Cyclin-dependent kinase 17 (Cdk17) in Mus musculus

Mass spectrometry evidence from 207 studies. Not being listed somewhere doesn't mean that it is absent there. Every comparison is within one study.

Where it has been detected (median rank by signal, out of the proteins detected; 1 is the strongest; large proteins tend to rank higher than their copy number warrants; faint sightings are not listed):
cortical GFP-negative cells  rank 98 of 3200 (1 study)
Th17 cells  rank 1200 of 6000 (1 study)
glomerular endothelial cells  rank 1100 of 4000 (1 study)
liver endothelial cells  rank 1200 of 4100 (1 study)
B16-F10 cells  rank 1800 of 7400 (1 study)
liver sinusoidal endothelial cells  rank 1800 of 6500 (1 study)
bEnd.3 cells  rank 1600 of 5300 (2 studies, 1500 to 1800)
forebrain  rank 2000 of 7600 (1 study)
hippocampal neurons  rank 2100 of 8000 (1 study)
cancer-associated fibroblasts  rank 1800 of 5500 (1 study)
cerebellum  rank 2100 of 6600 (3 studies, 1400 to 2200)
kidney glomerulus  rank 2400 of 8800 (1 study)
brain endothelial cells  rank 2000 of 5500 (3 studies, 980 to 2700)
spinal cord stem cell cultures  rank 1900 of 4900 (1 study)
C2C12 cells  rank 2200 of 6100 (2 studies, 1000 to 3300)
striatum  rank 2300 of 5700 (7 studies, 980 to 3500)
prefrontal cortex  rank 2400 of 6200 (3 studies, 2100 to 3100)
Hepa 1-6 cells  rank 2700 of 7800 (1 study)
posterior presomitic mesoderm  rank 2700 of 7400 (1 study)
ML-1 cells  rank 2700 of 7000 (1 study)
somites  rank 2800 of 7500 (1 study)
thymus  rank 2900 of 7800 (3 studies, 2300 to 4000)
primary neurons  rank 3200 of 9200 (1 study)
cortical neurons  rank 2500 of 5800 (4 studies, 2300 to 4000)
activated B cells  rank 2900 of 7800 (2 studies, 2700 to 3200)
hypothalamus  rank 2700 of 6700 (2 studies, 2000 to 3500)
naive CD8+ T cells  rank 2200 of 4300 (1 study)
adipose tissue  rank 2800 of 6500 (1 study)
MH22a cells  rank 2800 of 6300 (1 study)
natural killer cells  rank 2400 of 4600 (1 study)
cortical astrocytes  rank 2900 of 6500 (1 study)
hippocampus  rank 2700 of 5700 (18 studies, middle half 2100 to 3300)
B cells  rank 3000 of 6800 (2 studies, 1800 to 4100)
quadriceps muscle  rank 2300 of 4000 (1 study)
forebrain excitatory neurons  rank 2500 of 4700 (1 study)
cortex  rank 2400 of 4200 (1 study)
astrocytes  rank 3100 of 6800 (2 studies, 2400 to 3800)
podocytes  rank 2200 of 3500 (1 study)
brain  rank 3000 of 6300 (22 studies, middle half 2700 to 3600)
primary myoblasts  rank 2900 of 6000 (1 study)
CD4+ T cells  rank 3200 of 7100 (7 studies, 820 to 4200)
colon  rank 3700 of 9400 (2 studies, 2600 to 4800)
Ba/F3 cells  rank 2700 of 4900 (1 study)
glomerulus  rank 3100 of 6300 (3 studies, 2700 to 3700)
NIH-3T3 cells  rank 3200 of 6800 (3 studies, 2600 to 4100)
Th2 cells  rank 3400 of 7200 (2 studies, 2800 to 4000)
lung  rank 3500 of 7400 (8 studies, middle half 2700 to 4300)
neocortex  rank 2900 of 5100 (1 study)
T-cell blasts  rank 2600 of 4100 (1 study)
cerebral cortex  rank 3400 of 6700 (8 studies, middle half 2900 to 3900)
liver  rank 3400 of 6500 (6 studies, 2600 to 5200)
hepatocytes  rank 3700 of 7700 (2 studies, 2800 to 4600)
mast cells  rank 3500 of 6600 (1 study)
anterior presomitic mesoderm  rank 3700 of 7500 (1 study)
mIMCD3 cells  rank 3200 of 5400 (1 study)
hematopoietic progenitor cells  rank 3500 of 6600 (1 study)
brown adipose tissue  rank 3400 of 6000 (4 studies, 2500 to 3900)
cardiomyocytes  rank 3300 of 5800 (2 studies, 2800 to 3800)
cortico-hippocampal neurons  rank 2800 of 4000 (1 study)
CD8+ T cells  rank 3700 of 6900 (8 studies, middle half 3000 to 3900)
T cells  rank 3800 of 7400 (1 study)
glomeruli  rank 4500 of 9700 (1 study)
visceral adipose tissue  rank 4300 of 8700 (1 study)
splenic red pulp macrophages  rank 3700 of 6400 (1 study)
tenocytes  rank 3800 of 6200 (1 study)
retina  rank 3700 of 6100 (1 study)
B16 cells  rank 3600 of 5600 (1 study)
blood progenitor cells  rank 4400 of 8300 (1 study)
lymph node T cells  rank 4100 of 7000 (1 study)
embryonic fibroblasts  rank 4100 of 6900 (9 studies, middle half 2700 to 4600)
embryo head  rank 4200 of 7400 (1 study)
embryonic stem cells  rank 3700 of 5700 (9 studies, middle half 2500 to 4400)
embryonic cerebral cortex  rank 3900 of 6200 (2 studies, 3100 to 4700)
hepatoma cells  rank 4600 of 8600 (1 study)
iKras PDAC cells  rank 3600 of 5100 (1 study)
kidney  rank 4700 of 8700 (2 studies, 3800 to 5500)
subcutaneous adipose tissue  rank 4700 of 8700 (1 study)
cytotoxic T cells  rank 4200 of 6700 (4 studies, 3700 to 4500)
NSC-34 cells  rank 4200 of 6300 (1 study)
thalamus  rank 5100 of 8800 (1 study)
N9 microglia  rank 4300 of 6300 (1 study)
spleen  rank 5100 of 8200 (4 studies, 3700 to 5300)
stomach  rank 4800 of 7100 (1 study)
pluripotent stem cells  rank 4700 of 7000 (1 study)
round spermatids  rank 4800 of 7000 (1 study)
gonadal white adipocytes  rank 5000 of 7600 (1 study)
lung fibroblasts  rank 4900 of 7100 (1 study)
colon epithelial cells  rank 5200 of 7700 (1 study)
spinal cord macrophages  rank 5400 of 8400 (1 study)
testis  rank 6400 of 9600 (2 studies, 5600 to 7300)

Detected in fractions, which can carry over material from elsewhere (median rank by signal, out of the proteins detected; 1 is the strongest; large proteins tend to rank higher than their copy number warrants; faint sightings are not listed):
hippocampus, soluble fraction  rank 90 of 1500 (1 study)
brain endothelial cells, extracellular vesicles  rank 530 of 4900 (1 study)
bone marrow, cytoplasm  rank 730 of 8000 (1 study)
bone marrow, membranes  rank 1100 of 8900 (1 study)
dermal microvascular endothelial cells, extracellular vesicles  rank 650 of 3300 (1 study)
bone marrow-derived dendritic cells, phagosomes  rank 580 of 2300 (1 study)
T-cell blasts, T-cell immunological synaptosomes  rank 720 of 3300 (1 study)
cerebral cortex, synaptoneurosomes  rank 2100 of 8600 (1 study)
striatum, synaptosomes  rank 2200 of 7800 (1 study)

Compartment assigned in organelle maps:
plasma membrane  liver

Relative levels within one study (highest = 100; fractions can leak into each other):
glomerular endothelial cells 100, podocytes 20, mesangial cells 15
brain 100, liver 43, kidney 37
olfactory bulb 100, frontal cortex 99, hippocampus 90, striatum 83, down to tectum 48
fractions of 4T1 cells: small extracellular vesicles 100, large extracellular vesicles 79, blebbisomes 75, motile vesicles 41, down to 2800 g pellet 30

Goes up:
primary B cells from mouse lymph nodes | activated vs naive | 2-fold (n=3)
CD8+ T cells from wild-type mice | CD3/CD28 stimulation for 48 h vs not stimulated, Foxk1 knockout | 1.9-fold (n=4)
mouse embryonic fibroblasts and early iPSC colonies during reprogramming with Yamanaka factors | CYLD-deficient vs wild-type, day 3 of reprogramming | 1.8-fold (n=3)
mouse embryonic stem cells (E14TG2a) differentiated towards epiblast-like cells | 24 h of epiblast-like cell induction vs untreated | 1.8-fold (n=4)
mouse embryonic stem cells (E14TG2a) differentiated towards epiblast-like cells | 72 h of epiblast-like cell induction vs untreated | 1.9-fold (n=4)
mouse kidney medullary (KM) cells | ethanol vs untreated, in Bbs4 knockout cells | quantified only in Bbs4 KO EtOH (n=3)
CD11b-positive microglia isolated from cerebrum of mice | APP NL-G-F knock-in vs wild type, 12 months old | 2.3-fold (n=3)

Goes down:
splenic CD23+ B cells from mice, purified and stimulated in vitro | TLR9 ligand added vs none, in Rock1 knockout B cells stimulated with anti-IgM and anti-CD40 | 1.3-fold (n=4)
in vitro activated cytotoxic T lymphocytes from mouse, maintained in IL-2 | cycloheximide vs none, during 4.5 h anti-CD3 restimulation, wild type | 1.6-fold (n=4)
in vitro activated cytotoxic T lymphocytes from mouse, maintained in IL-2 | cycloheximide vs none, during 4.5 h anti-CD3 restimulation, Usp30 knockout | 1.7-fold (n=4)
cultured dorsal root ganglion explants of adult wild-type mice | oxaliplatin (50 uM, 48 h) vs vehicle | 1.8-fold (n=4)
cultured dorsal root ganglion explants of adult wild-type mice | oxaliplatin (25 uM, 48 h) vs vehicle | 1.5-fold (n=4)
mouse embryonic fibroblasts and early iPSC colonies during reprogramming with Yamanaka factors | day 3 vs day 0 of reprogramming, wild-type | 3.7-fold (n=3)
mouse E14Tg2a embryonic stem cells | CHIR99021 only (PD0325901 withdrawn) for 1 day vs 2iL | 1.6-fold (n=3)
kidney of C57BL/6J mice | 4 weeks vs 1 week of age | 1.7-fold (n=10)
quiescent primary lung fibroblasts from mice, grown to confluence in culture | 32 °C vs 37 °C, both in 350 mOsm/l medium | 1.4-fold (n=2)
macrophages differentiated in culture from mouse Hoxb8 progenitors with M-CSF | poly(I:C) (10 µg/ml, 24 h) vs untrained | 1.9-fold (n=4)

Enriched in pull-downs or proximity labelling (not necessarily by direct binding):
streptavidin pull-downs of biotinylated proteins from mouse cortical neurons | PSD95 turboID vs cytosolic turboID | 2.3-fold (n=2)
anti-DBT immunoprecipitates from heart lysates of mice | DBT antibody IP vs IgG IP, wild-type mice | quantified only in DBT IP WT (n=3)
biotinylated proteins captured from hippocampal CA1 pyramidal neurons of mice | PSD95 intrabody-TurboID vs control TurboID, wild-type mice, 1 month | 2.8-fold (n=4)
biotinylated proteins captured from hippocampal CA1 pyramidal neurons of mice | PSD95 intrabody-TurboID vs control TurboID, AppNL-G-F mice, 1 month | 2.4-fold (n=4)
biotinylated proteins captured from hippocampal CA1 pyramidal neurons of mice | PSD95 intrabody-TurboID vs control TurboID | 2.5-fold (n=4)
streptavidin pull-downs from somatosensory cortex of Tlx3-Cre mice (layer 5 IT neurons) | PSD-targeted TurboID vs cytoplasmic TurboID | 2.4-fold (n=3)
streptavidin pull-downs from somatosensory cortex of Sim1-Cre mice (layer 5 PT neurons) | PSD-targeted TurboID vs no TurboID | 4.4-fold (n=2)
streptavidin pull-downs from somatosensory cortex of Sim1-Cre mice (layer 5 PT neurons) | PSD-targeted TurboID vs cytoplasmic TurboID | 2.3-fold (n=3)

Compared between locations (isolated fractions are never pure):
extracellular vesicles from mouse 4T1 breast cancer cells | MoVes vs small EVs | 1.9-fold lower (n=3)
extracellular vesicles from mouse 4T1 breast cancer cells | MoVes vs large EVs | 1.8-fold lower (n=3)
Mus musculus | cerebellum vs frontal cortex | 1.7-fold lower (n=8)
Mus musculus | GFP-positive interneurons vs GFP-negative cells, both from sham mice | 1.8-fold lower (n=6)
Mus musculus | kidney vs brain | 2.8-fold lower (n=2)
Mus musculus | liver vs brain | 2.3-fold lower (n=2)
Mus musculus nuclear extract | lung vs liver, ZT7 | 2.8-fold higher (n=3)
Mus musculus nuclear extract | lung vs liver, ZT10 | 2.3-fold higher (n=3)
Mus musculus | mesangial cells vs endothelial cells | 5.4-fold lower (n=5)
Mus musculus | podocytes vs endothelial cells | 4.3-fold lower (n=5)
Mus musculus T-cell blasts | TIS vs parental cell lysate | 17-fold higher (n=3)
Mus musculus T-cell blasts | exosomes vs parental cell lysate | 4.3-fold higher (n=3)
Mus musculus T-cell blasts | TIS vs parental cell lysate | 7.2-fold higher (n=3)
Mus musculus T-cell blasts | exosomes vs parental cell lysate | 1.9-fold higher (n=3)
Mus musculus | thymus vs spleen | quantified only in thymus (n=3)

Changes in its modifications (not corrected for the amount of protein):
S137 phosphorylation (Q8K0D0): mouse Ba/F3 pro-B cells expressing JAK2 | ruxolitinib and EPO vs EPO alone, wild-type JAK2 | quantified only in WT EPO (n=4)
S137 phosphorylation (Q8K0D0): quiescent primary lung fibroblasts from mice, grown to confluence in culture | 32 °C vs 37 °C, both in 350 mOsm/l medium | 1.4-fold lower (n=2)
S137 phosphorylation (Q8K0D0): mouse NMuMG mammary epithelial cells stably expressing the indicated construct | Fgfr2 lacking exon 18 fused to Bicc1 vs full-length Fgfr2 fused to Bicc1 | 1.6-fold lower (n=3)
S146 phosphorylation (Q8K0D0): mouse Ba/F3 pro-B cells expressing JAK2 | JAK2 V617F vs wild-type JAK2, both untreated | 2.1-fold lower (n=4)
S146 phosphorylation (Q8K0D0): mouse NIH3T3 cell clones stably expressing human Erk1 | day 3 vs day 1 after plating, Erk1 R84H | 2.9-fold lower (n=3)
S146 phosphorylation (Q8K0D0): mouse NIH3T3 cell clones stably expressing human Erk1 | BVD-523 vs no inhibitor, Erk1 R84S, day 3 | 2.3-fold lower (n=3)
S146 phosphorylation (Q8K0D0): mouse NMuMG mammary epithelial cells stably expressing the indicated construct | Fgfr2 lacking exon 18 fused to Bicc1 vs full-length Fgfr2 fused to Bicc1 | 2.3-fold lower (n=3)
S180 phosphorylation (Q8K0D0): immortalised PER2::LUC mouse embryonic fibroblasts | 9 µM SP600125 (24 h) vs vehicle | 2.3-fold lower (n=4)
S180 phosphorylation (Q8K0D0): mouse embryonic stem cells grown in SILAC medium | etoposide (0.5 µM, 4 h) vs untreated | 1.5-fold higher (n=2)
S9 phosphorylation (Q8K0D0): mouse NIH3T3 cell clones stably expressing human Erk1 | BVD-523 vs no inhibitor, Erk1 R84S, day 3 | 3.3-fold lower (n=3)
S92 phosphorylation (Q8K0D0): cultured hippocampal neurons from mouse embryos (DIV21) | high KCl (56 mM, 5 min) vs low KCl (5.6 mM, 5 min) | 1.4-fold lower (n=4)
S92 phosphorylation (Q8K0D0): quiescent primary lung fibroblasts from mice, grown to confluence in culture | 450 mOsm/l medium vs 350 mOsm/l control, both at 37 °C | 1.4-fold higher (n=2)
Y203 phosphorylation (Q8K0D0): mouse NIH3T3 cell clones stably expressing human Erk1 | day 3 vs day 1 after plating, wild-type Erk1 | 3.9-fold lower (n=3)
Y203 phosphotyrosine (Q8K0D0): mouse NMuMG mammary epithelial cells stably expressing the indicated construct | Fgfr2 lacking exon 18 vs full-length Fgfr2 | 2.5-fold lower (n=3)
Y508 phosphotyrosine (Q8K0D0): mouse NMuMG mammary epithelial cells stably expressing the indicated construct | Fgfr2 lacking exon 18 vs full-length Fgfr2 | 2-fold higher (n=3)